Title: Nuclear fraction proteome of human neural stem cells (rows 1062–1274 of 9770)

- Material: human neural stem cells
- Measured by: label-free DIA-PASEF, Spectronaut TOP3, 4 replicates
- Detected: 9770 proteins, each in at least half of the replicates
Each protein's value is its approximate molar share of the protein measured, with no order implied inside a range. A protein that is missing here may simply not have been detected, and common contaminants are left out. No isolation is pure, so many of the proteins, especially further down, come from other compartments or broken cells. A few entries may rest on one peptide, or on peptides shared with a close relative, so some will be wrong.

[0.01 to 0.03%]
- ABCF2
- ADD3 | annotated in: cytoplasm and cytoskeleton
- ALDH7A1 | annotated in: cytoplasm and cytosol
- ALKBH5 | annotated in: nucleus
- ANXA6 | annotated in: cytoplasm and melanosome
- AQR | annotated in: nucleus and nucleoplasm
- ARID1B | annotated in: nucleus
- ARID2 | annotated in: nucleus
- ARID3B | annotated in: nucleus
- ASB15
- ATP5ME | annotated in: mitochondrion
- BANF1 | annotated in: nucleus and chromosome
- BCAP31 | annotated in: endoplasmic reticulum
- BOP1 | annotated in: nucleus and nucleolus
- BRD1 | annotated in: nucleus and chromosome
- BRD7 | annotated in: nucleus and chromosome
- BRD8 | annotated in: nucleus
- BUD31 | annotated in: nucleus
- BYSL | annotated in: cytoplasm and nucleus
- CBX8 | annotated in: nucleus
- CDC23
- CDC27 | annotated in: nucleus and cytoplasm
- CDCA8 | annotated in: nucleus and nucleolus
- CHAF1A | annotated in: nucleus
- CHERP | annotated in: cytoplasm and perinuclear region
- CNBP | annotated in: nucleus and cytoplasm
- CNOT3 | annotated in: cytoplasm and nucleus
- COLGALT1 | annotated in: endoplasmic reticulum
- COPA | annotated in: cytoplasm and Golgi
- COTL1 | annotated in: cytoplasm and cytoskeleton
- COX4I1 | annotated in: mitochondrion
- CRABP2 | annotated in: cytoplasm and endoplasmic reticulum
- CRTAP | annotated in: secreted and extracellular space
- CSE1L | annotated in: cytoplasm and nucleus
- CSNK2A2 | annotated in: nucleus and cytoplasm
- CTCF | annotated in: nucleus and nucleoplasm
- CTDSPL2
- CWC22 | annotated in: nucleus
- CYCS | annotated in: mitochondrion
- CYP4F2 | annotated in: microsome membrane and endoplasmic reticulum
- DDAH2 | annotated in: cytoplasm and mitochondrion
- DDB2 | annotated in: nucleus and chromosome
- DDX6 | annotated in: cytoplasm and p-body
- DLAT | annotated in: mitochondrion
- DNAJB11 | annotated in: endoplasmic reticulum
- DNAJC8 | annotated in: nucleus
- DNMT3B | annotated in: nucleus
- DSTN
- EFNB1 | annotated in: cell membrane and membrane raft
- EIF3E | annotated in: cytoplasm and nucleus
- EIF3F | annotated in: cytoplasm
- EIF4G1 | annotated in: cytoplasm and nucleus
- ELOC | annotated in: nucleus
- EMB | annotated in: cell membrane and synapse
- EP400 | annotated in: nucleus
- ESD | annotated in: cytoplasm and cytoplasmic vesicle
- EXOSC2 | annotated in: cytoplasm and nucleus
- EXOSC9 | annotated in: cytoplasm and nucleus
- FARP1 | annotated in: cell membrane and synapse
- FKBP4 | annotated in: cytoplasm and cytosol
- FKBP8 | annotated in: mitochondrion
- FXR1 | annotated in: cytoplasm and cytoplasmic ribonucleoprotein granule
- GLIPR2 | annotated in: Golgi
- GNAQ | annotated in: cell membrane and Golgi
- GNL3 | annotated in: nucleus and nucleolus
- GPC6 | annotated in: cell membrane and secreted
- GSN | annotated in: cytoplasm and cytoskeleton
- GTF3C2 | annotated in: nucleus
- HDLBP | annotated in: cytoplasm and nucleus
- HSD17B12 | annotated in: endoplasmic reticulum
- IGF2R | annotated in: Golgi and endosome membrane
- IK | annotated in: nucleus and nucleoplasm
- IMP3 | annotated in: nucleus and nucleolus
- INTS3 | annotated in: nucleus and cytoplasm
- ISYNA1 | annotated in: cytoplasm
- JAGN1 | annotated in: endoplasmic reticulum
- KIDINS220 | annotated in: membrane and late endosome
- KPNA4 | annotated in: cytoplasm and nucleus
- LAMP1 | annotated in: lysosome and endosome membrane
- LANCL1 | annotated in: cytoplasm and cell membrane
- LAS1L | annotated in: nucleus and nucleolus
- LETM1 | annotated in: mitochondrion
- LIMA1 | annotated in: cytoplasm and cell junction
- LRRC40
- LSM5 | annotated in: nucleus
- LYAR | annotated in: nucleus and nucleolus
- MAF | annotated in: nucleus
- MEAF6 | annotated in: nucleus and nucleolus
- MEN1 | annotated in: nucleus
- MEST | annotated in: endoplasmic reticulum
- METAP1 | annotated in: cytoplasm
- MFAP1 | annotated in: nucleus
- MORF4L2 | annotated in: nucleus
- MPDZ | annotated in: cell membrane and apical cell membrane
- MRGBP | annotated in: nucleus
- MRPL1 | annotated in: mitochondrion
- MSH3
- NCAM1 | annotated in: cell membrane and secreted
- NCBP2 | annotated in: nucleus and cytoplasm
- NDUFB11 | annotated in: mitochondrion
- NFRKB | annotated in: nucleus
- NFYB | annotated in: nucleus
- NMT1 | annotated in: cytoplasm and cytosol
- NOC4L | annotated in: nucleus and nucleolus
- NRM | annotated in: nucleus
- NSD2 | annotated in: nucleus and chromosome
- NSD3 | annotated in: nucleus and chromosome
- NUP188 | annotated in: nucleus and nuclear pore complex
- NUP214 | annotated in: nucleus and nuclear pore complex
- NUP58 | annotated in: nucleus and nuclear pore complex
- NUP88 | annotated in: nucleus and nuclear pore complex
- OGT | annotated in: nucleus and cytoplasm
- OLA1 | annotated in: cytoplasm and nucleus
- PALS1 | annotated in: Golgi and cell membrane
- PALS2 | annotated in: membrane
- PARK7 | annotated in: cell membrane and cytoplasm
- PCLO | annotated in: presynaptic active zone
- PDLIM1 | annotated in: cytoplasm and cytoskeleton
- PGAM5 | annotated in: mitochondrion
- PHF2 | annotated in: nucleus and nucleolus
- PICALM | annotated in: cell membrane and membrane
- PIN4 | annotated in: nucleus and nucleolus
- PNKP | annotated in: nucleus and chromosome
- POLR2B | annotated in: nucleus
- POR | annotated in: endoplasmic reticulum
- POU2F1 | annotated in: nucleus
- PPFIA1 | annotated in: cytoplasm and cell cortex
- PQBP1 | annotated in: nucleus and cytoplasmic granule
- PRPF3 | annotated in: nucleus
- PRPF4 | annotated in: nucleus
- PRR36
- PSAP | annotated in: lysosome and secreted
- PSAT1
- PSRC1 | annotated in: cytoplasm and cytoskeleton
- PTBP3
- PUM3 | annotated in: nucleus and nucleolus
- RAB11FIP1 | annotated in: recycling endosome and cytoplasmic vesicle
- RAB18 | annotated in: endoplasmic reticulum and Golgi
- RAI14 | annotated in: cytoplasm and cytoskeleton
- RB1 | annotated in: nucleus and cytoplasm
- RBBP6 | annotated in: nucleus and nucleolus
- RBM15B | annotated in: nucleus and nucleoplasm
- RBM4 | annotated in: nucleus and nucleolus
- RBM5 | annotated in: nucleus
- RCN2 | annotated in: endoplasmic reticulum
- RDX | annotated in: cell membrane and cytoplasm
- RNMT | annotated in: nucleus
- RPS23 | annotated in: cytoplasm and cytosol
- RTN4 | annotated in: endoplasmic reticulum and cell membrane
- SAFB2 | annotated in: cytoplasm and nucleus
- SAMD1 | annotated in: nucleus and chromosome
- SAP130 | annotated in: nucleus
- SCAF8 | annotated in: nucleus
- SCAMP1 | annotated in: Golgi and recycling endosome membrane
- SCARB2 | annotated in: lysosome
- SDC1 | annotated in: membrane and secreted
- SDCBP | annotated in: cell junction and focal adhesion
- SEC13 | annotated in: cytoplasmic vesicle and copii-coated vesicle membrane
- SEC61B | annotated in: endoplasmic reticulum
- SEC61G | annotated in: endoplasmic reticulum
- SEPTIN11 | annotated in: cytoplasm and cytoskeleton
- SEPTIN9 | annotated in: cytoplasm and cytoskeleton
- SHTN1 | annotated in: perikaryon and cell projection
- SMARCD2 | annotated in: nucleus
- SMARCD3 | annotated in: nucleus
- SMC4 | annotated in: nucleus and cytoplasm
- SMNDC1 | annotated in: nucleus and cajal body
- SNRPE | annotated in: cytoplasm and cytosol
- SORBS2 | annotated in: cytoplasm and perinuclear region
- SP140 | annotated in: nucleus and pml body
- SPECC1L | annotated in: cytoplasm and cytoskeleton
- SPINDOC | annotated in: nucleus and chromosome
- SPTBN2 | annotated in: cytoplasm and cytoskeleton
- SRBD1
- SRCAP | annotated in: nucleus
- SRSF10 | annotated in: nucleus and cytoplasm
- SSBP3 | annotated in: nucleus
- STIP1 | annotated in: cytoplasm and nucleus
- STRAP | annotated in: cytoplasm and nucleus
- SUFU | annotated in: cytoplasm and nucleus
- SUPT6H | annotated in: nucleus
- TBL1XR1 | annotated in: nucleus
- THOC5 | annotated in: nucleus and cytoplasm
- TMA16 | annotated in: nucleus
- TMEM132A | annotated in: Golgi and endoplasmic reticulum
- TMEM214 | annotated in: endoplasmic reticulum
- TMEM245 | annotated in: membrane
- TMEM33 | annotated in: endoplasmic reticulum and melanosome
- TMEM97 | annotated in: rough endoplasmic reticulum membrane and nucleus
- TOMM20 | annotated in: mitochondrion
- TP53I11 | annotated in: membrane
- TRAP1 | annotated in: mitochondrion
- TRIM33 | annotated in: nucleus
- TSPAN6 | annotated in: membrane
- TUBAL3 | annotated in: cytoplasm and cytoskeleton
- TUBB3 | annotated in: cytoplasm and cytoskeleton
- UBE2N | annotated in: nucleus and cytoplasm
- UPF3B | annotated in: nucleus and cytoplasm
- USP47 | annotated in: cytoplasm
- USP7 | annotated in: nucleus and cytoplasm
- UTP20 | annotated in: nucleus and nucleolus
- VIRMA | annotated in: nucleus and nucleoplasm
- VRK3 | annotated in: nucleus and cytoplasm
- ZC3H15 | annotated in: cytoplasm and nucleus
- ZEB1 | annotated in: nucleus
- ZFYVE26 | annotated in: cytoplasm and cytoskeleton
- ZMYM3 | annotated in: nucleus
- ZNF428
- ZNF471 | annotated in: nucleus
- ZNF516 | annotated in: nucleus
- ZNF521 | annotated in: nucleus
- ZNF532 | annotated in: nucleus
- ZNF787 | annotated in: nucleus